Streptomyces coelicolor SCO2771, Phosphatase SCO2771

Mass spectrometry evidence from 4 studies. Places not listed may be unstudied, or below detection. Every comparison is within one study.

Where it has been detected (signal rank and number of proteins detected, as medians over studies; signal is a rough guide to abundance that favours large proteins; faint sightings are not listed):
  cultured cells	no. 740 of 1900 (4 studies, 320 to 930)

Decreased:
  Streptomyces coelicolor colonies grown on SFM agar | strain 2H1A vs wild type | 1.5× (n=3)
  Streptomyces coelicolor colonies grown on SFM agar | strain 8H1B vs wild type | 1.5× (n=3)
  Streptomyces coelicolor colonies grown on SFM agar | strain 9H1B vs wild type | 1.6× (n=3)